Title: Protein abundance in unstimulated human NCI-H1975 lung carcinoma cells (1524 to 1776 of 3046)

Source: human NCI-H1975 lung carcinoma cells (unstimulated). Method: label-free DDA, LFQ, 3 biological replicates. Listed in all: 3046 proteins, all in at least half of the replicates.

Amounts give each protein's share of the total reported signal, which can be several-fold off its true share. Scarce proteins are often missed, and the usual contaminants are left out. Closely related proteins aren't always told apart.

WDR77 (Methylosome protein WDR77): 49 ppm; ELP1 (Elongator complex protein 1): 49 ppm; DYNLRB1/DYNLRB2 (Dynein light chain roadblock-type 1): 49 ppm; DNAJC8 (DnaJ homolog subfamily C member 8): 49 ppm; VPS4B (Vacuolar protein sorting-associated protein 4B): 49 ppm; TCAF1 (TRPM8 channel-associated factor 1): 48 ppm; TACSTD2 (Tumor-associated calcium signal transducer 2): 48 ppm; RIC8A (Chaperone Ric-8A): 48 ppm; SH3BGRL (Adapter SH3BGRL): 48 ppm; SOD2 (Superoxide dismutase [Mn], mitochondrial): 48 ppm; ANLN (Anillin): 48 ppm; PWP2 (Periodic tryptophan protein 2 homolog): 48 ppm; PRPF3 (U4/U6 small nuclear ribonucleoprotein Prp3): 48 ppm; REEP5 (Receptor expression-enhancing protein 5): 48 ppm; HIP1 (Huntingtin-interacting protein 1): 48 ppm; AP2A2 (AP-2 complex subunit alpha-2): 48 ppm; PTCD3 (Small ribosomal subunit protein mS39): 48 ppm; GFPT2 (Glutamine--fructose-6-phosphate aminotransferase [isomerizing] 2): 48 ppm; WDR82 (WD repeat-containing protein 82): 48 ppm; PNPT1 (Polyribonucleotide nucleotidyltransferase 1, mitochondrial): 48 ppm; ADRM1 (Proteasomal ubiquitin receptor ADRM1): 48 ppm; SCO1 (Protein SCO1 homolog, mitochondrial): 48 ppm; OSBPL3 (Oxysterol-binding protein-related protein 3): 48 ppm.
NOC2L (Nucleolar complex protein 2 homolog): 48 ppm; SLTM (SAFB-like transcription modulator): 48 ppm; STX4 (Syntaxin-4): 48 ppm; UBXN4 (UBX domain-containing protein 4): 48 ppm; FKBP8 (Peptidyl-prolyl cis-trans isomerase FKBP8): 48 ppm; SF3A2 (Splicing factor 3A subunit 2): 47 ppm; PPP2R5E (Serine/threonine-protein phosphatase 2A 56 kDa regulatory subunit epsilon isoform): 47 ppm; BROX (BRO1 domain-containing protein BROX): 47 ppm; CEP170 (Centrosomal protein of 170 kDa): 47 ppm; PGAM5 (Serine/threonine-protein phosphatase PGAM5, mitochondrial): 46 ppm; ZNF326 (DBIRD complex subunit ZNF326): 46 ppm; SUMF2 (Inactive C-alpha-formylglycine-generating enzyme 2): 46 ppm; ILKAP (Integrin-linked kinase-associated serine/threonine phosphatase 2C): 46 ppm; CPSF7 (Cleavage and polyadenylation specificity factor subunit 7): 46 ppm; ACP1 (Low molecular weight phosphotyrosine protein phosphatase): 46 ppm; UBA3 (NEDD8-activating enzyme E1 catalytic subunit): 46 ppm; RAB21 (Ras-related protein Rab-21): 46 ppm; PAPSS1 (Bifunctional 3'-phosphoadenosine 5'-phosphosulfate synthase 1): 46 ppm; MTPN (Myotrophin): 46 ppm; ATL2 (Atlastin-2): 46 ppm; TUBG1/TUBG2 (Tubulin gamma-1 chain): 46 ppm; PPP6R1 (Serine/threonine-protein phosphatase 6 regulatory subunit 1): 46 ppm; HLA-B (HLA class I histocompatibility antigen, B alpha chain): 46 ppm.
MRPL24 (Large ribosomal subunit protein uL24m): 46 ppm; GMDS (GDP-mannose 4,6 dehydratase): 46 ppm; ITGA5 (Integrin alpha-5): 46 ppm; MAPK3 (Mitogen-activated protein kinase 3): 46 ppm; KDM1A (Lysine-specific histone demethylase 1A): 46 ppm; ATP5PD (ATP synthase peripheral stalk subunit d, mitochondrial): 46 ppm; POFUT1 (GDP-fucose protein O-fucosyltransferase 1): 46 ppm; ADPGK (ADP-dependent glucokinase): 46 ppm; PVR (Poliovirus receptor): 46 ppm; CDK5 (Cyclin-dependent kinase 5): 46 ppm; GNE (Bifunctional UDP-N-acetylglucosamine 2-epimerase/N-acetylmannosamine kinase): 45 ppm; NRAS/HRAS (GTPase NRas): 45 ppm; LARP4 (La-related protein 4): 45 ppm; OGFR (Opioid growth factor receptor): 45 ppm; RRM2 (Ribonucleoside-diphosphate reductase subunit M2): 45 ppm; TBL3 (Transducin beta-like protein 3): 45 ppm; ERGIC1 (Endoplasmic reticulum-Golgi intermediate compartment protein 1): 45 ppm; IWS1 (Protein IWS1 homolog): 45 ppm; ZNF622 (Cytoplasmic 60S subunit biogenesis factor ZNF622): 45 ppm; TOM1 (Target of Myb1 membrane trafficking protein): 45 ppm; CTNNBL1 (Beta-catenin-like protein 1): 45 ppm; TXNRD2 (Thioredoxin reductase 2, mitochondrial): 45 ppm; NUBP2 (Cytosolic Fe-S cluster assembly factor NUBP2): 45 ppm.
KPNA1 (Importin subunit alpha-5): 45 ppm; SHPK (Sedoheptulokinase): 45 ppm; TOMM34 (Mitochondrial import receptor subunit TOM34): 45 ppm; GNAI3 (Guanine nucleotide-binding protein G(i) subunit alpha-3): 45 ppm; ADISSP (Adipose-secreted signaling protein): 45 ppm; GNA13 (Guanine nucleotide-binding protein subunit alpha-13): 45 ppm; ECI1 (Enoyl-CoA delta isomerase 1, mitochondrial): 45 ppm; GIGYF2 (GRB10-interacting GYF protein 2): 45 ppm; NIT2 (Omega-amidase NIT2): 45 ppm; DAD1 (Dolichyl-diphosphooligosaccharide--protein glycosyltransferase subunit DAD1): 45 ppm; CELF1 (CUGBP Elav-like family member 1): 45 ppm; LBR (Delta(14)-sterol reductase LBR): 44 ppm; TM9SF4 (Transmembrane 9 superfamily member 4): 44 ppm; SDF4 (45 kDa calcium-binding protein): 44 ppm; RRAS2 (Ras-related protein R-Ras2): 44 ppm; CLPX (ATP-dependent clpX-like chaperone, mitochondrial): 44 ppm; MRPL39 (Large ribosomal subunit protein mL39): 44 ppm; CAVIN2 (Caveolae-associated protein 2): 44 ppm; USP15 (Ubiquitin carboxyl-terminal hydrolase 15): 44 ppm; HLA-C (HLA class I histocompatibility antigen, C alpha chain): 44 ppm; CIAPIN1 (Anamorsin): 44 ppm; BRAT1 (Integrator complex assembly factor BRAT1): 44 ppm; MESD (LRP chaperone MESD): 44 ppm.
GMPPA (Mannose-1-phosphate guanylyltransferase regulatory subunit alpha): 44 ppm; MRPL4 (Large ribosomal subunit protein uL4m): 44 ppm; SEPTIN6 (Septin-6): 44 ppm; QPRT (Nicotinate-nucleotide pyrophosphorylase [carboxylating]): 44 ppm; POLR1C (DNA-directed RNA polymerases I and III subunit RPAC1): 44 ppm; NCAPH (Condensin complex subunit 2): 43 ppm; SNRPB/SNRPN (Small nuclear ribonucleoprotein-associated proteins B and B'): 43 ppm; PTPN11 (Tyrosine-protein phosphatase non-receptor type 11): 43 ppm; ESD (S-formylglutathione hydrolase): 43 ppm; COX5B (Cytochrome c oxidase subunit 5B, mitochondrial): 43 ppm; FBXO2 (F-box only protein 2): 43 ppm; WASHC2A (WASH complex subunit 2A): 43 ppm; SEPTIN8 (Septin-8): 43 ppm; HECTD1 (E3 ubiquitin-protein ligase HECTD1): 43 ppm; CKMT1A (Creatine kinase U-type, mitochondrial): 43 ppm; ISYNA1 (Inositol-3-phosphate synthase 1): 43 ppm; PSME3 (Proteasome activator complex subunit 3): 43 ppm; SCCPDH (Saccharopine dehydrogenase-like oxidoreductase): 43 ppm; UFL1 (E3 UFM1-protein ligase 1): 43 ppm; SART3 (Spliceosome associated factor 3, U4/U6 recycling protein): 42 ppm; P4HA1 (Prolyl 4-hydroxylase subunit alpha-1): 42 ppm; TUBA1C (Tubulin alpha-1C chain): 42 ppm; TIA1 (Cytotoxic granule associated RNA binding protein TIA1): 42 ppm.
ATP13A1 (Endoplasmic reticulum transmembrane helix translocase): 42 ppm; RRAS (Ras-related protein R-Ras): 42 ppm; AFDN (Afadin): 42 ppm; GORASP2 (Golgi reassembly-stacking protein 2): 42 ppm; PQBP1 (Polyglutamine-binding protein 1): 42 ppm; ADNP (Activity-dependent neuroprotector homeobox protein): 42 ppm; TM9SF2 (Transmembrane 9 superfamily member 2): 42 ppm; GMPR2 (GMP reductase 2): 42 ppm; VAMP8 (Vesicle-associated membrane protein 8): 42 ppm; CSNK2A2 (Casein kinase II subunit alpha'): 42 ppm; GNL1 (Guanine nucleotide-binding protein-like 1): 42 ppm; COX5A (Cytochrome c oxidase subunit 5A, mitochondrial): 42 ppm; MAGT1 (Dolichyl-diphosphooligosaccharide--protein glycosyltransferase subunit MAGT1): 41 ppm; CPSF3 (Cleavage and polyadenylation specificity factor subunit 3): 41 ppm; SF3B4 (Splicing factor 3B subunit 4): 41 ppm; PSIP1 (PC4 and SFRS1-interacting protein): 41 ppm; ENOPH1 (Enolase-phosphatase E1): 41 ppm; RAB5B (Ras-related protein Rab-5B): 41 ppm; ENDOD1 (Endonuclease domain-containing 1 protein): 41 ppm; RRS1 (Ribosome biogenesis regulatory protein homolog): 41 ppm; RAVER1 (Ribonucleoprotein PTB-binding 1): 41 ppm; MTHFD2 (Bifunctional methylenetetrahydrofolate dehydrogenase/cyclohydrolase, mitochondrial): 41 ppm; PML (Protein PML): 41 ppm.
HSPBP1 (Hsp70-binding protein 1): 41 ppm; TRMT10C (tRNA methyltransferase 10 homolog C): 41 ppm; CLIP2 (CAP-Gly domain-containing linker protein 2): 41 ppm; POLR2E (DNA-directed RNA polymerases I, II, and III subunit RPABC1): 40 ppm; PURB (Transcriptional regulator protein Pur-beta): 40 ppm; CDC42BPB (Serine/threonine-protein kinase MRCK beta): 40 ppm; NPM3 (Nucleoplasmin-3): 40 ppm; SNX1 (Sorting nexin-1): 40 ppm; NUP98 (Nuclear pore complex protein Nup98-Nup96): 40 ppm; SRPRA (Signal recognition particle receptor subunit alpha): 40 ppm; DNPH1 (5-hydroxymethyl-dUMP N-hydrolase): 40 ppm; SCP2 (Sterol carrier protein 2): 40 ppm; MKI67 (Proliferation marker protein Ki-67): 40 ppm; UBE2H (Ubiquitin-conjugating enzyme E2 H): 40 ppm; CARHSP1 (Calcium-regulated heat-stable protein 1): 40 ppm; NMI (N-myc-interactor): 40 ppm; RAP1GDS1 (Rap1 GTPase-GDP dissociation stimulator 1): 40 ppm; SSH3 (Protein phosphatase Slingshot homolog 3): 40 ppm; RPF2 (Ribosome production factor 2 homolog): 40 ppm; NOP53 (Ribosome biogenesis protein NOP53): 40 ppm; ATP6V1C1 (V-type proton ATPase subunit C 1): 40 ppm; RRP1 (Ribosomal RNA processing protein 1 homolog A): 40 ppm; SEC16A (Protein transport protein Sec16A): 40 ppm.
PPIF (Peptidyl-prolyl cis-trans isomerase F, mitochondrial): 40 ppm; DIS3 (Exosome complex exonuclease RRP44): 40 ppm; HMGA1 (High mobility group protein HMG-I/HMG-Y): 40 ppm; ARFGAP3 (ADP-ribosylation factor GTPase-activating protein 3): 40 ppm; UBXN7 (UBX domain-containing protein 7): 39 ppm; DNAJC2 (DnaJ homolog subfamily C member 2): 39 ppm; SCAMP2 (Secretory carrier-associated membrane protein 2): 39 ppm; PRKCD (Protein kinase C delta type): 39 ppm; MAP2K1 (Dual specificity mitogen-activated protein kinase kinase 1): 39 ppm; HIBCH (3-hydroxyisobutyryl-CoA hydrolase, mitochondrial): 39 ppm; SMARCC2 (SWI/SNF complex subunit SMARCC2): 39 ppm; RIGI (Antiviral innate immune response receptor RIG-I): 39 ppm; LSM8 (U6 snRNA-associated Sm-like protein LSm8): 39 ppm; ATAD3B (ATPase family AAA domain-containing protein 3B): 39 ppm; LSS (Lanosterol synthase): 39 ppm; MCU (Calcium uniporter protein, mitochondrial): 39 ppm; UBE2Z (Ubiquitin-conjugating enzyme E2 Z): 39 ppm; SNX6 (Sorting nexin-6): 39 ppm; UTP6 (U3 small nucleolar RNA-associated protein 6 homolog): 39 ppm; NMD3 (60S ribosomal export protein NMD3): 39 ppm; LPP (Lipoma-preferred partner): 39 ppm; NRDC (Nardilysin): 39 ppm; ADD1 (Alpha-adducin): 39 ppm.
LIG3 (DNA ligase 3): 39 ppm; PXN (Paxillin): 39 ppm; FKBP9 (Peptidyl-prolyl cis-trans isomerase FKBP9): 39 ppm; TRIP12 (E3 ubiquitin-protein ligase TRIP12): 38 ppm; ARPC1A (Actin-related protein 2/3 complex subunit 1A): 38 ppm; FKBP10 (Peptidyl-prolyl cis-trans isomerase FKBP10): 38 ppm; NDUFA10 (NADH dehydrogenase [ubiquinone] 1 alpha subcomplex subunit 10, mitochondrial): 38 ppm; ARL1 (ADP-ribosylation factor-like protein 1): 38 ppm; CT45A2/CT45A9/CT45A8/… (Cancer/testis antigen family 45 member A2): 38 ppm; LAMTOR1 (Ragulator complex protein LAMTOR1): 38 ppm; AQR (RNA helicase aquarius): 38 ppm; GPRC5A (Retinoic acid-induced protein 3): 38 ppm; S100A11 (Protein S100-A11): 38 ppm; PDIA5 (Protein disulfide-isomerase A5): 38 ppm; MMS19 (MMS19 nucleotide excision repair protein homolog): 38 ppm; HPDL (4-hydroxyphenylpyruvate dioxygenase-like protein): 38 ppm; GTF2F1 (General transcription factor IIF subunit 1): 38 ppm; RRP15 (RRP15-like protein): 38 ppm; PPP1R7 (Protein phosphatase 1 regulatory subunit 7): 38 ppm; NFS1 (Cysteine desulfurase): 37 ppm; THOC2 (THO complex subunit 2): 37 ppm; MRPL37 (Large ribosomal subunit protein mL37): 37 ppm; EIF1 (Eukaryotic translation initiation factor 1): 37 ppm.
SRSF10 (Serine/arginine-rich splicing factor 10): 37 ppm; PLAU (Urokinase-type plasminogen activator): 37 ppm; ATP5PB (ATP synthase peripheral stalk subunit b, mitochondrial): 37 ppm; IDH3G (Isocitrate dehydrogenase [NAD] subunit gamma, mitochondrial): 37 ppm; HTATIP2 (Protein HTATIP2): 37 ppm; UFM1 (Ubiquitin-fold modifier 1): 37 ppm; TMED4 (Transmembrane emp24 domain-containing protein 4): 37 ppm; COPG2 (Coatomer subunit gamma-2): 37 ppm; FAHD1 (Oxaloacetate tautomerase FAHD1, mitochondrial): 37 ppm; PIN1 (Peptidyl-prolyl cis-trans isomerase NIMA-interacting 1): 37 ppm; QTRT1 (Queuine tRNA-ribosyltransferase catalytic subunit 1): 37 ppm; PRNP (Major prion protein): 37 ppm; AP1G2 (AP-1 complex subunit gamma-like 2): 37 ppm; SCYL1 (N-terminal kinase-like protein): 37 ppm; NDRG3 (Protein NDRG3): 36 ppm; AFG3L2 (Mitochondrial inner membrane m-AAA protease component AFG3L2): 36 ppm; FKBP5 (Peptidyl-prolyl cis-trans isomerase FKBP5): 36 ppm; PIP4K2A (Phosphatidylinositol 5-phosphate 4-kinase type-2 alpha): 36 ppm; SCRIB (Protein scribble homolog): 36 ppm; PRKRA (Interferon-inducible double-stranded RNA-dependent protein kinase activator A): 36 ppm; NAA50 (N-alpha-acetyltransferase 50): 36 ppm; DLG1 (Disks large homolog 1): 36 ppm; DHX29 (ATP-dependent RNA helicase DHX29): 36 ppm.
XPOT (Exportin-T): 36 ppm; OXA1L (Mitochondrial inner membrane protein OXA1L): 36 ppm; PPAT (Amidophosphoribosyltransferase): 36 ppm; DPY19L1 (Protein C-mannosyl-transferase DPY19L1): 36 ppm; METAP2 (Methionine aminopeptidase 2): 36 ppm; STAT6 (Signal transducer and activator of transcription 6): 36 ppm; TPD52L2 (Tumor protein D54): 36 ppm; PTRH2 (Peptidyl-tRNA hydrolase 2, mitochondrial): 36 ppm; EXOSC7 (Exosome complex component RRP42): 36 ppm; LSM2 (U6 snRNA-associated Sm-like protein LSm2): 36 ppm; NUP88 (Nuclear pore complex protein Nup88): 36 ppm; TAPBP (Tapasin): 36 ppm; CNPY2 (Protein canopy homolog 2): 35 ppm; DNAJC7 (DnaJ homolog subfamily C member 7): 35 ppm; AGFG1 (Arf-GAP domain and FG repeat-containing protein 1): 35 ppm; IMPA1 (Inositol monophosphatase 1): 35 ppm; LRPAP1 (Alpha-2-macroglobulin receptor-associated protein): 35 ppm; SEC24A (Protein transport protein Sec24A): 35 ppm; CRKL (Crk-like protein): 35 ppm; DYNLT1 (Dynein light chain Tctex-type 1): 35 ppm; SEC24D (Protein transport protein Sec24D): 35 ppm; MPP1 (55 kDa erythrocyte membrane protein): 35 ppm; PBXIP1 (Pre-B-cell leukemia transcription factor-interacting protein 1): 35 ppm.